Xenopus laevis ppid.L Peptidyl-prolyl cis-trans isomerase D [A0A1L8HUD3]

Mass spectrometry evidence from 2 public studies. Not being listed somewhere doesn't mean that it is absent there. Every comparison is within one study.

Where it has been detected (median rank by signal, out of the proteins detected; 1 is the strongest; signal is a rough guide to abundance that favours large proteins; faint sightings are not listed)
  oocytes  rank 2900 of 5100 (1 study)

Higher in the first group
  Xenopus laevis A6-MCI kidney epithelial cells (inducible Multicilin) | dexamethasone (24 h) vs not induced | 1.6× (n=3)
  Xenopus laevis A6-MCI kidney epithelial cells (inducible Multicilin) | dexamethasone (48 h) vs not induced | 1.7× (n=3)
  Xenopus laevis A6-MCI kidney epithelial cells (inducible Multicilin) | dexamethasone (72 h) vs not induced | 2× (n=3)